== PTPN11, protein-tyrosine-phosphatase in Macaca fascicularis [A0A2K5WT01] ==

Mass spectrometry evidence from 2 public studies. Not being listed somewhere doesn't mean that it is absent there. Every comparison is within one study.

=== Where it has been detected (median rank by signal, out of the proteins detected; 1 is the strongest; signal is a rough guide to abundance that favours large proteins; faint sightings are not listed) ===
  cerebral cortex  #990 of 5300 (1 study)
  spinal cord  #1100 of 5200 (1 study)

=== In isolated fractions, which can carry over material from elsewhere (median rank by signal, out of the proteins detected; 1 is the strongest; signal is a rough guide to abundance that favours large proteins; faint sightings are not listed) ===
  cerebral cortex, synaptosomes  #960 of 7900 (1 study)